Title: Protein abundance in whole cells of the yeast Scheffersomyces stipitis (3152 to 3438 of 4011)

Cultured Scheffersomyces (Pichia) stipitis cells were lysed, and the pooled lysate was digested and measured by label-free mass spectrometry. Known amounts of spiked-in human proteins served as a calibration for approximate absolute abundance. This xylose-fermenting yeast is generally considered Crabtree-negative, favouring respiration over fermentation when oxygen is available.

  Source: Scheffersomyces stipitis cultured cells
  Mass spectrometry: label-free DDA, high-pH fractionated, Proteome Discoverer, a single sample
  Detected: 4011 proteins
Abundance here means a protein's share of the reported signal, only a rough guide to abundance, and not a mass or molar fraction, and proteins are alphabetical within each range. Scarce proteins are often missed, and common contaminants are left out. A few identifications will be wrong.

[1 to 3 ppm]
Aspartate aminotransferase (Transaminase A) (AspAT) (AAT3) [A3LZQ4]; ATPase (AFG1) [A3GF11]; Alpha-1,3-glucosyltransferase (ALG6) [A3LPA6]; DASH complex subunit ask1 (Outer kinetochore protein ASK1) (Associated with spindles and kinetochores protein 1) (ASK1) [A3GG83]; Autophagy-related protein 18 (ATG18) [A3GFE3]; Autophagy-related protein 3 (ATG3) [A3LX85]; Probable cysteine protease ATG4 (ATG4) [A3LQU0]; 1,4-butanediol diacrylate esterase (BDE99) [A3LSU3]; Membrane protein (BIG1) [A3LQF4]; Kynurenine formamidase (BNA7) [A3GGU3]; GTPase-activating protein (BUD2) [A3LZE1]; BUL1-like protein (BUL2) [A3LX54]; Mitochondrial 15S rRNA processing factor CCM1 (CCM1) [A3LRH4]; Geranylgeranyltransferase beta subunit (CDC43) [A3M018]; Opaque-specific ABC transporter CDR3 (CDR3) [A3LTM4]; Ceramide glucosyltransferase (CGT1) [A3GG87]; Protein involved in chitin synthesis (CHS7) [A3GFQ8]; Chitinase (CHT1) [A3LZP5]; Cytochrome P450 52A13 (Alkane hydroxylase 2) (Alkane-inducible p450alk 2) (DH-ALK2) (CP52M) [A3LRT5]; Copper resistance protein (CRF1) [A3GI49]; CSM1-like protein (CSM1) [A3GIE3]; Cofilin/tropomyosin-type actin-binding protein (CTA1) [A3LUZ1]; CTD kinase-I gamma subunit (CTK3) [A3LWA0]; Cytochrome c methyltransferase (CTM1) [A3GI92]; Outer mitochondrial membrane isoform (CYB4) [A3LU39]; Putative allantoate permease (DAL1) [A3LXU4]; D-amino acid oxidase (DAO1) [A3LRE1]; Diadenosine and Diphosphoinositol Polyphosphate Phosphohydrolase (DDP1) [A3LVA5]; Dihydrofolate reductase (DFR1) [A3LSL9].
Enhancer of mRNA-decapping protein 1 (EDC1) [A3LTE2]; P-type Na(+) transporter (ENA5) [A3LY53]; Transcription activator of gluconeogenesis ERT1 (ERT1) [A3LQV7]; Factor arrest protein 11 (FAR11) [A3LPE3]; Uncharacterized protein (FKH3) [A3GFZ3]; Flavin-containing monooxygenase (FMO6) [A3LPW1]; Fungal specific transcription factor (FST1) [A3LR39]; Uncharacterized protein (FUN21) [A3LV71]; Genetic interactor of prohibitins 3, mitochondrial (GEP3) [A3GEW8]; Mitochondrial Rho GTPase (GON1) [A3LX87]; Glycerol-3-phospate dehydrogenase (GPH2) [A3LNM6]; Putative golgi membrane protein-sorting protein (GRD19) [A3LQC3]; Protein kinase homolog, mutant is salt and pH sensitive (HAL5) [A3LPL0]; CCAAT-binding transcription factor component (HAP5) [A3M0J2]; Uroporphyrinogen-III synthase (UROS) (Uroporphyrinogen-III cosynthetase) (Hydroxymethylbilane hydrolyase [cyclizing]) (UROIIIS) (HEM4) [A3LW75]; Protein required for growth at high temperature (HIT1) [A3GGF5]; Histone deacetylase (HOS3) [A3GGJ4]; Glutathione peroxidase (HYR1) [A3GFQ6]; Inositol-1,4,5-triphosphate 5-phosphatase (INP51) [A3LU18]; G2-specific serine/threonine protein kinase (KIN3) [A3LZN6]; Glucan synthase subunit involved in cell wall assembly (KRE7) [A3LPU3]; Serine/threonine protein kinase (KSP2) [A3LWU1]; Major facilitator superfamily involved in the attachment of glycosylphosphatidylinositol (GPI) anchors to proteins (LAS21) [A3GG07]; Probable endonuclease LCL3 (LCL3) [A3GI61]; Leucine permease transcriptional regulator (LPR1) [A3LQI4]; Protein required for amino acid permease transport from the Golgi to the cell surface (LST8) [A3LXZ1]; Leucine aminopeptidase 2-2 (LTA4) [A3LQI7]; N-acetyltransferase (MAK3) [A3GG95]; Spermidine exporter, MDR-type pump (MDR19) [A3LUR4].
Negative regulator of early meiotic expression (MDS3) [A3LZJ9]; Mitochondrial genome required protein 1 (MGR1) [A3LN78]; Myosin-like protein (MLP2) [A3GFU5]; Maintenance of mitochondrial morphology protein 1 (MMM1) [A3LSW7]; Mannosyltransferase (MNN13) [A3LRT9]; Cation-independent mannose-6-phosphate receptor CI-MPR (MRL1) [A3GG21]; DNA mismatch repair protein MSH3 (MSH3) [A3LU10]; Mitochondrial GTPase 2 (MTG2) [A3LP86]; Mitochondrial Translation Optimization (MTO1) [A3LWW5]; Phosphotransferase (NAG5) [A3LWM8]; N-terminal acetyltransferase (NAT3) [A3LQL1]; Putative tyrosine-protein phosphatase OCA1 (OCA1) [A3LW52]; Acyl-CoA desaturase (OLE2) [A3LYC5]; Mitochondrial ornithine carrier protein (ORT1) [A3GHH9]; Lipid biosynthesis and multidrug resistance (PDR17) [A3LND9]; Peroxisomal biogenesis factor 3 (Peroxin-3) (PEX3) [A3LWU5]; Morphogenetic regulator of filamentous growth protein 1 (PICST_11238) [A3LTW1]; CREG-like beta-barrel domain-containing protein (PICST_13204) [A3LSJ6]; Small nuclear ribonucleoprotein Sm D3 (PICST_13887) [A3LR47]; TFIID subunit (PICST_22975) [A3LY50]; Serine/threonine kinase (PICST_2520) [A3LZ55]; Cleavage and polyadenylation specificity factor (PICST_27265) [A3LT53]; Uncharacterized protein (PICST_27997) [A3GET5]; Uncharacterized protein (PICST_28260) [A3GFI6]; PSP domain-containing protein (PICST_28766) [A3GGW7]; Uncharacterized protein (PICST_28769) [A3GGX0]; Uncharacterized protein (PICST_28892) [A3GH83]; VPS37 C-terminal domain-containing protein (PICST_28948) [A3GHD9]; Seipin (PICST_28968) [A3GHF8].
Fungal transcriptional regulatory protein (PICST_28979) [A3GHG9]; Zn-finger protein (PICST_29003) [A3GHJ1]; Ribonucleases P/MRP subunit Pop8-like domain-containing protein (PICST_29148) [A3GHY1]; General transcription and DNA repair factor IIH (PICST_29472) [A3LN57]; tRNA-specific adenosine deaminase subunit (PICST_29473) [A3LN58]; DDHD domain-containing protein (PICST_29525) [A3LNA7]; Protein FMP42 (PICST_29834) [A3LP62]; C-CAP/cofactor C-like domain-containing protein (PICST_29900) [A3LPC7]; Uncharacterized protein (PICST_30152) [A3LQ18]; Brr6_like_C_C domain-containing protein (PICST_30171) [A3LQ35]; TEL2-interacting protein 1 (PICST_30659) [A3LRE4]; Uncharacterized protein (PICST_30707) [A3LRJ0]; Alba domain-containing protein (PICST_30725) [A3LRK8]; Nuclear rim protein 1 (PICST_30925) [A3LS51]; Uncharacterized protein (PICST_31093) [A3LSL5]; Uncharacterized protein (PICST_31190) [A3LSW0]; pH-response regulator protein (PICST_31393) [A3LTF9]; Fe2OG dioxygenase domain-containing protein (PICST_31468) [A3LTN1]; PX domain-containing protein (PICST_31477) [A3LTP0]; Uncharacterized protein (PICST_31861) [A3LUR8]; WD_REPEATS_REGION domain-containing protein (PICST_32169) [A3LVL7]; Abhydro_lipase domain-containing protein (PICST_32254) [A3LVV2]; CDT1_C domain-containing protein (PICST_32275) [A3LVX2]; Homeobox domain-containing protein (PICST_32431) [A3LWD3]; DUF1237 domain protein (PICST_32486) [A3LWI8]; F-box domain-containing protein (PICST_32505) [A3LWK6]; CHCH domain-containing protein (PICST_32672) [A3LX27]; Pep3_Vps18 domain-containing protein (PICST_32889) [A3LXP9]; Uncharacterized protein (PICST_32978) [A3LXY0].
Kinetochore protein SPC25 (PICST_33011) [A3LY14]; Putative alcohol acetyltransferase (PICST_33109) [A3LYA9]; Uncharacterized protein (PICST_33338) [A3LYX6]; Uncharacterized conserved protein (PICST_33452) [A3LZ86]; Matrin-type domain-containing protein (PICST_33476) [A3LZB0]; Inner kinetochore subunit AME1 domain-containing protein (PICST_33555) [A3LZI4]; Uncharacterized protein (PICST_33593) [A3LZM1]; Uncharacterized protein (PICST_33619) [A3LZP6]; Uncharacterized protein (PICST_33727) [A3LZZ3]; LisH domain-containing protein (PICST_33746) [A3M011]; Uncharacterized protein (PICST_33809) [A3M073]; DUF3020 domain-containing protein (PICST_33868) [A3M0D2]; Exonuclease domain-containing protein (PICST_33961) [A3M0M5]; Acyl-coA-binding protein (PICST_34529) [A3GHB1]; AMMECR1 domain-containing protein (PICST_34758) [A3LMS7]; Protein kinase domain-containing protein (PICST_34966) [A3LNT2]; Thiamine_BP domain-containing protein (PICST_35218) [A3LQ32]; D-ser_dehydrat domain-containing protein (PICST_35359) [A3LQR7]; PPIase cyclophilin-type domain-containing protein (PICST_35975) [A3LTY1]; Sterol C-14 reductase (PICST_36016) [A3LU51]; WD_REPEATS_REGION domain-containing protein (PICST_37533) [A3GGZ4]; Clavaminate synthase-like protein (PICST_37559) [A3GGZ5]; Uncharacterized protein (PICST_39475) [A3GI59]; SF3A2 domain-containing protein (PICST_39970) [A3GHS1]; TPR_REGION domain-containing protein (PICST_40023) [A3GH42]; UBIQUITIN_CONJUGAT_2 domain-containing protein (PICST_40340) [A3LQP3]; tRNA dimethylallyltransferase (PICST_40644) [A3LQ89]; Dipeptidyl aminopeptidase (PICST_40725) [A3LP77]; RRM domain-containing protein (PICST_40739) [A3LPV2].
Uncharacterized protein (PICST_41130) [A3LQI6]; Uncharacterized protein (PICST_41366) [A3LNR2]; Transcriptional coactivator HFI1/ADA1 (PICST_41601) [A3LNV1]; PSP1 C-terminal domain-containing protein (PICST_41737) [A3LNK9]; Carnitine acetyltransferase (PICST_42139) [A3LNW5]; Pyridox_oxase_2 domain-containing protein (PICST_43552) [A3LSL6]; NAD(P)H-hydrate epimerase (PICST_44269) [A3LR70]; Ubiquitin-like domain-containing protein (PICST_44575) [A3LUM9]; Stress response RCI peptide (PICST_45467) [A3LU12]; Pristinamycin synthase-like protein (PICST_45532) [A3LU76]; Uncharacterized protein (PICST_45902) [A3LUM5]; DNA replication complex GINS protein PSF1 (PICST_47082) [A3LWI1]; AB hydrolase-1 domain-containing protein (PICST_47288) [A3LWA4]; VASt domain-containing protein (PICST_48545) [A3LWU8]; AN1-type domain-containing protein (PICST_48928) [A3LXG4]; Protein CSF1 (PICST_49353) [A3LZF8]; BolA-like protein (PICST_51204) [A3GH20]; WKF domain-containing protein (PICST_51433) [A3GEW3]; Ribosomal lysine N-methyltransferase 3 (PICST_52332) [A3GGT5]; DASH complex subunit DAD2 (PICST_52747) [A3GG39]; Hypothetical WD-40 repeat protein (PICST_53294) [A3GI05]; ORC_WH_C domain-containing protein (PICST_54331) [A3LNX6]; 2',3'-cyclic-nucleotide 3'-phosphodiesterase (PICST_54649) [A3LPA5]; Protein required for cell viability (PICST_55575) [A3LPD7]; FHA domain-containing protein (PICST_55913) [A3LNK6]; Dolichyl-phosphate-mannose-protein mannosyltransferase (PICST_57202) [A3LS25]; PPM-type phosphatase domain-containing protein (PICST_57623) [A3LSJ0]; t-SNARE coiled-coil homology domain-containing protein (PICST_57730) [A3LQU7]; RRM domain-containing protein (PICST_57807) [A3LRG3].
Lipoate ligase (PICST_58727) [A3LTC6]; MAGE domain-containing protein (PICST_58773) [A3LTJ9]; Uncharacterized protein (PICST_58891) [A3LTI0]; Uncharacterized protein (PICST_59029) [A3LTI1]; Rhodanese domain-containing protein (PICST_59387) [A3LSW9]; rRNA adenine N(6)-methyltransferase (PICST_59461) [A3LTE8]; Vacuolar protein sorting-associated protein 28 (PICST_59512) [A3LU01]; Uncharacterized protein (PICST_59735) [A3LUW7]; Uncharacterized protein (PICST_59957) [A3LUY9]; Origin recognition complex subunit 4 (PICST_59958) [A3LVE0]; Post-GPI attachment to proteins factor 3 (PICST_59991) [A3LVG5]; Myo-inositol oxygenase (PICST_60142) [A3LVG8]; DUF726-domain-containing protein (PICST_60438) [A3LV87]; eIF2-alpha Serine/threonine-protein kinase (PICST_60715) [A3LWI3]; PCI domain-containing protein (PICST_61010) [A3LVS6]; Protein-tyrosine-phosphatase (PICST_61589) [A3LWQ2]; SEC7 domain-containing protein (PICST_62373) [A3LY93]; Uncharacterized protein (PICST_62527) [A3LXI4]; Ubiquitin carboxyl-terminal hydrolase (PICST_62908) [A3LYP3]; IPPc domain-containing protein (PICST_63274) [A3LZA9]; TAF8_C domain-containing protein (PICST_63446) [A3LZ41]; Vacuolar segregation protein 7 (PICST_63564) [A3LYQ0]; Uncharacterized protein (PICST_63700) [A3LZH9]; J domain-containing protein (PICST_63959) [A3M033]; SAS4 domain-containing protein (PICST_6407) [A3LZL5]; Possible regulatory protein (PICST_64902) [A3GGD8]; Uncharacterized protein (PICST_64978) [A3GH64]; LisH domain-containing protein (PICST_65566) [A3LTB6]; Uncharacterized protein (PICST_66367) [A3GFT3].
Trafficking protein particle complex III-specific subunit 85 (PICST_66685) [A3GHX8]; JAB_MPN domain-containing protein (PICST_66788) [A3LN28]; Peptide transporter (PICST_66905) [A3LNX1]; Ku80 protein (PICST_67185) [A3LQS3]; AB hydrolase-1 domain-containing protein (PICST_67215) [A3LQZ0]; SRP9-21 domain-containing protein (PICST_67239) [A3LR56]; Uncharacterized protein (PICST_67489) [A3LT41]; Spc7 domain-containing protein (PICST_67525) [A3LTB2]; Uncharacterized protein (PICST_67862) [A3LVP4]; Uncharacterized protein (PICST_68421) [A3LZR5]; ACPS domain-containing protein (PICST_68463) [A3M015]; Uncharacterized protein (PICST_70851) [A3LNT5]; Septation initiation network scaffold protein cdc11 (PICST_73960) [A3M0J6]; Uncharacterized protein (PICST_74478) [A3GGZ3]; Histone deacetylase (PICST_75957) [A3LP41]; Conserved membrane protein with BTB/POZ domain (PICST_78111) [A3LWG3]; acidPPc domain-containing protein (PICST_78790) [A3LWY3]; Uncharacterized protein (PICST_80227) [A3GGG2]; Vacuolar amino acid transporter 4 (PICST_81023) [A3GHQ6]; Uncharacterized protein (PICST_81589) [A3LQP7]; Uncharacterized protein (PICST_81647) [A3LMZ8]; Histone acetyltransferase (PICST_82300) [A3LNI3]; Arrestin_C domain-containing protein (PICST_83089) [A3LTC3]; U2 snRNP component prp10 (PICST_83464) [A3LTJ7]; Component of the spliceosome (PICST_83552) [A3LT86]; General transcription and DNA repair factor IIH subunit TFB4 (PICST_83789) [A3LUZ3]; Probable vacuolar protein sorting-associated protein 16 homolog (PICST_84351) [A3LXC2]; FAS1 domain-containing protein (PICST_84683) [A3LXH9]; Uncharacterized protein (PICST_84906) [A3LXU5].
BAR domain-containing protein (PICST_86838) [A3GI15]; ER membrane protein complex subunit 4 (PICST_88102) [A3LPJ1]; Aureobasidin A resistance protein (PICST_91106) [A3LZ60]; WD_REPEATS_REGION domain-containing protein (PICST_91430) [A3M0H5]; Phosphomutase homolog (PMU2) [A3LR31]; RNA-directed DNA polymerase (POL5.4) [A3LSA5]; Leucine carboxyl methyltransferase 1 (PPM1) [A3GH49]; RNA pol II transcription cofactor (PRN1) [A3GFT6]; Acetyl-CoA transporter (PYC2) [A3LYM1]; WD40 repeat protein (RIC1) [A3LX40]; Chromatin assembly complex, subunit p90 (RLF2) [A3GGG7]; Nuclear division protein (RMD8) [A3LWB2]; Zf-C2H2 Zinc finger, C2H2 type (RME1) [A3GFQ2]; Mediator of RNA polymerase II transcription subunit 19 (ROX3) [A3LV29]; Oligosaccharide translocation protein RFT1 (RTF1) [A3M078]; Histone acetyltransferase (RTT109) [A3LS07]; GTPase activating protein (GAP) for RHO (SAC7) [A3M0P0]; Mating-type transcriptional regulator (Putative) (SAN1) [A3M004]; Serine/threonine protein kinase (SAT4) [A3LXZ7]; Split zinc finger protein (SFP1) [A3GHF9]; Protein required for mother cell-specific HO expression (SHE4) [A3LN82]; Manganese ion transporter (SMF2) [A3GI37]; Agmatine ureohydrolase (Agmatinase) (SPB2) [A3LWL7]; Spindle pole body component (SPC98) [A3LV76]; Peroxisomal 2,4-dienoyl-CoA reductase (SPS24) [A3LXB2]; Mediator of RNA polymerase II transcription subunit 13 (SSN2) [A3LN53]; Serine/threonine-protein kinase SSN3 (SSN3) [A3LUB9]; Probable sucrose utilization protein SUC1 (SUC1.3) [A3LZN5]; Putative beta-glucosidase Septation protein SUN4 (Soluble cell wall protein 3) SIM1 (Putative) (SUN4) [A3LUX4].
Chromatin binding protein (SWD1) [A3LP31]; Member of Set1p complex, histone methyl transferase (SWD2) [A3LWT0]; WD domain protein (SWD3) [A3LV62]; RNA polymerase II transcription factor B subunit 3 (TFB3) [A3LZ78]; Triglyceride lipase-cholesterol esterase (TGL1) [A3LMU3]; Tuftelin-interacting protein TIP39, contains G-patch domain (TIP39) [A3LX28]; Trans-aconitate methyltransferase 2 (TMT2) [A3LQB0]; Topoisomerase 1-associated factor 1 (TOF1) [A3LR41]; Topoisomerase I-related protein (TRF4) [A3GFW2]; TRS120 targeting complex (TRAPP) component involved in ER to Golgi membrane traffic (TRS120) [A3GI78]; Transport protein particle 20 kDa subunit (TRAPP 20 kDa subunit) (TRS20) [A3GFJ3]; 3-ketosphinganine reductase (TSC10) [A3LYY7]; Methyltransferase (UBI5) [A3LPX7]; Succinate-semialdehyde dehydrogenase (UGA2) [A3LPT8]; Succinate-semialdehyde dehydrogenase (UGA22) [A3LRD1]; Protein required for protein sorting at the late Golgi (VPS53) [A3GFA9]; Vacuolar sorting protein (VPS8) [A3LP33]; Vacuolar sorting protein VPS33/slp1 (Sec1 family) (VSP33) [A3LT34]; WAR1 transcription factor activity (WAR1) [A3LX60]; Beta-1,6-N-acetylglucosaminyltransferase, contains WSC domain (WSC1) [A3LT72]; Cell wall integrity and stress response component 2 (WSC2) [A3GGZ9]; WW domain containing protein interacting with Metacaspase (MCA1) (WWM1) [A3LV91]; Zinc finger transcription factor of the Zn(2)-Cys(6) binuclear cluster domain type (YIN0) [A3LVJ3]; Yeast Nucleoside Diphosphatase (YND2) [A3LZS9]; Type 1 phosphatases regulator YPI1 (YPI1) [A3GGV1]; Nitrogen starvation-induced protein phosphatase (YVH1) [A3M0F3].